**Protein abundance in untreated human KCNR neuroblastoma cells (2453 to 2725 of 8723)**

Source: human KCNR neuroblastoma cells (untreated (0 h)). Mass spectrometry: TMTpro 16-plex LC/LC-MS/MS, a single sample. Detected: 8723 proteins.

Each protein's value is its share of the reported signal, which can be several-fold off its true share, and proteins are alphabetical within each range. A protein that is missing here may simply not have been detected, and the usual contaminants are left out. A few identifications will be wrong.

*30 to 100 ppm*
A5Y5A3 (PC1/MRPS28 fusion protein); ABCB7 [O75027]; ABCF2 [Q9UG63]; ABHD14A-ACY1 [A0A1B0GW23]; ABRAXAS2 [Q15018]; ACBD7 [Q8N6N7]; ACO1 [P21399]; ACOX1 [Q15067]; ACY1 [Q03154]; ADD1 [P35611]; AKAP13 [Q12802]; ANXA4 [P09525]; AP3D1 [O14617]; APEH [P13798]; APP [P05067]; ARAP1 [Q96P48]; ARHGEF1 [Q92888]; ARL8A [Q96BM9]; ARMT1 [Q9H993]; ATL2 [Q8NHH9]; B3KSV9 (cDNA FLJ37148 fis, clone BRACE2025333, highly similar to Homo sapiens Na+/H+ exchange regulatory co-factor (NHERF) mRNA); B4DSU9 (cDNA FLJ58421, highly similar to Cleavage and polyadenylation specificity factor 6); B4E1J8 (cDNA FLJ56285, highly similar to ADP-ribosylation factor-like protein 8B); BAG5 [Q9UL15]; BAZ2A [Q9UIF9]; BCR [P11274]; BICD1 [Q96G01]; BID [P55957].
BPTF [Q12830]; BRAF [P15056]; BRK1 [Q8WUW1]; C5orf24 [Q7Z6I8]; CAPZA2 [P47755]; CAST [P20810]; CCDC168 [Q8NDH2]; CCDC18 [Q5T9S5]; CCDC66 [A2RUB6]; CD2BP2 [O95400]; CDK13 [Q14004]; CDKL5 [O76039]; CDKN2AIP [Q9NXV6]; CHCHD6 [Q9BRQ6]; CHMP1A [Q9HD42]; CHMP4A [Q9BY43]; CHMP6 [Q96FZ7]; CIT [O14578]; CLP1 [Q92989]; CMC2 [Q9NRP2]; CNOT9 [Q92600]; COA7 [Q96BR5]; COL22A1 [Q8NFW1]; COMMD5 [Q9GZQ3]; CORO7 [P57737]; COX7A2 [P14406]; CPSF2 [Q9P2I0]; CRACD [Q6ZU35].
CRK [P46108]; CRYZL1 [O95825]; CSTF2T [Q9H0L4]; CTSD [P07339]; CUL4A [Q13619]; DBR1 [Q9UK59]; DCTN5 [Q9BTE1]; DCUN1D1 [Q96GG9]; DDHD2 [O94830]; DECR1 [Q16698]; DHCR7 [Q9UBM7]; DHX36 [Q9H2U1]; DHX8 [Q14562]; DIP2B [Q9P265]; DNAJA1 [P31689]; EEF1E1 [O43324]; EHBP1 [Q8NDI1]; ENO3 [P13929]; ENY2 [Q9NPA8]; EPB41L1 [Q9H4G0]; EPHA8 [P29322]; EPS15 [P42566]; ERO1A [Q96HE7]; EXOC3 [O60645]; EXOC8 [Q8IYI6]; FAHD2A [Q96GK7]; FAM91A1 [Q658Y4]; FCHO2 [Q0JRZ9].
FECH [P22830]; FNBP1 [Q96RU3]; FOXRED1 [Q96CU9]; FRG1 [Q14331]; GARIN5B [Q8N5Q1]; GGCT [O75223]; GGT7 [Q9UJ14]; GNS [P15586]; GOLGA4 [Q13439]; GOLIM4 [O00461]; GOLPH3 [Q9H4A6]; GPX4 [P36969]; GRK3 [P35626]; HELZ [P42694]; HMG20A [Q9NP66]; HMGCS1 [Q01581]; HOOK3 [Q86VS8]; HS1BP3 [Q53T59]; HSD17B8 [Q92506]; HSPA14 [Q0VDF9]; HTRA2 [O43464]; HYPK [Q9NX55]; I1SRC5 (UBE2L3/KRAS fusion protein); IFIT5 [Q13325]; IGFBP2 [P18065]; ILK [Q13418]; ILVBL [A1L0T0]; IQSEC1 [A0A3B3IRZ4].
IRF2BPL [Q9H1B7]; JAM3 [Q9BX67]; KIF11 [P52732]; KIF14 [Q15058]; KIF4A [O95239]; KMT2A [Q03164]; LARP1B [Q659C4]; LARP4B [Q92615]; LEO1 [Q8WVC0]; LIG1 [P18858]; LNPK [Q9C0E8]; LTN1 [O94822]; LTV1 [Q96GA3]; LZTS1 [Q9Y250]; MAB21L2 [Q9Y586]; MACF1 [Q9UPN3]; MAOB [P27338]; MAP3K3 [Q99759]; MAP7D1 [Q3KQU3]; MARK1 [Q9P0L2]; MCAT [Q8IVS2]; ME3 [Q16798]; MESD [Q14696]; MGA [Q8IWI9]; MLH1 [P40692]; MRPL39 [Q9NYK5]; MRPL45 [Q9BRJ2]; MRPL49 [Q13405].
MRPL51 [Q4U2R6]; MRPS12 [O15235]; MRPS17 [Q9Y2R5]; MRPS2 [Q9Y399]; MRPS30 [Q9NP92]; MTG1 [Q9BT17]; MTIF2 [P46199]; MYDGF [Q969H8]; MYO1D [O94832]; NBN [O60934]; NCAPG [Q9BPX3]; NCAPH2 [Q6IBW4]; NCOR2 [Q9Y618]; NDUFB9 [Q9Y6M9]; NEDD4L [Q96PU5]; NELFE [P18615]; NF1 [P21359]; NHP2 [Q9NX24]; NIPSNAP2 [O75323]; NOM1 [Q5C9Z4]; NOVA1 [P51513]; NRCAM [Q92823]; NSMCE3 [Q96MG7]; NT5DC1 [Q5TFE4]; NT5DC2 [Q9H857]; NUFIP2 [Q7Z417]; NUMBL [Q9Y6R0]; NUP43 [Q8NFH3].
NUP88 [Q99567]; OCRL [Q01968]; OGFOD1 [Q8N543]; OSBPL3 [Q9H4L5]; P2RX3 [P56373]; PACSIN1 [Q9BY11]; PCCB [P05166]; PCDHB9 [Q9Y5E1]; PEPD [P12955]; PFN2 [P35080]; PHRF1 [Q9P1Y6]; PICALM [Q13492]; PIR [O00625]; PITHD1 [Q9GZP4]; PITRM1 [Q5JRX3]; PLCB1 [Q9NQ66]; PLEKHA1 [Q9HB21]; PLIN3 [O60664]; PM20D2 [Q8IYS1]; PML [P29590]; PNPO [Q9NVS9]; POLD3 [Q15054]; POLR2G [P62487]; PPFIA3 [O75145]; PPM1B [O75688]; PPP4R3A [Q6IN85]; PRC1 [O43663]; PRCC [Q92733].
PRKACA [P17612]; PRKAR2B [P31323]; PRKCD [Q05655]; PRRC1 [Q96M27]; PSMG2 [Q969U7]; Q5IBP5 (AKAP9-BRAF fusion protein); Q6ZSA6 (RING-type E3 ubiquitin transferase); RAB3GAP2 [Q9H2M9]; RABL6 [Q3YEC7]; RAP1GDS1 [P52306]; RAVER1 [E9PAU2]; RBM42 [Q9BTD8]; RCOR1 [Q9UKL0]; RDH11 [Q8TC12]; REEP3 [Q6NUK4]; RELA [Q04206]; RIOX1 [Q9H6W3]; RNF2 [Q99496]; RNPS1 [Q15287]; RRP15 [Q9Y3B9]; RTF1 [Q92541]; S100A11 [P31949]; SCAMP2 [O15127]; SDAD1 [Q9NVU7]; SEC23IP [Q9Y6Y8]; SEPTIN3 [Q9UH03]; SFSWAP [Q12872]; SH3BGRL [O75368].
SH3GLB1 [Q9Y371]; SIN3A [Q96ST3]; SLC25A20 [O43772]; SLC35A4 [L0R6Q1]; SLC4A7 [Q9Y6M7]; SMARCD3 [Q6STE5]; SMC5 [Q8IY18]; SMG1 [Q96Q15]; SNX12 [Q9UMY4]; SPEN [Q96T58]; SSBP1 [Q04837]; STAT3 [P40763]; STRIP1 [Q5VSL9]; SV2A [Q7L0J3]; TAF6 [P49848]; TBL2 [Q9Y4P3]; TCEAL6 [Q6IPX3]; TERF2IP [Q9NYB0]; TH [P07101]; THOC1 [Q96FV9]; THYN1 [Q9P016]; TIMP2 [P16035]; TJP2 [Q9UDY2]; TKFC [Q3LXA3]; TM9SF2 [Q99805]; TMEM230 [Q96A57]; TMF1 [P82094]; TOGARAM1 [Q9Y4F4].
TOX4 [O94842]; TP53BP1 [Q12888]; TRMT1 [Q9NXH9]; TRMT61B [Q9BVS5]; TSR1 [Q2NL82]; TUBG2 [Q9NRH3]; UAP1 [Q16222]; UBR5 [O95071]; USP15 [Q9Y4E8]; USP16 [Q9Y5T5]; UTP20 [O75691]; VPS18 [Q9P253]; VPS51 [Q9UID3]; VPS52 [Q8N1B4]; VWA8 [A3KMH1]; WAPL [Q7Z5K2]; WDCP [Q9H6R7]; WDR26 [Q9H7D7]; WTAP [Q15007]; YKT6 [O15498]; ZNF24 [P17028].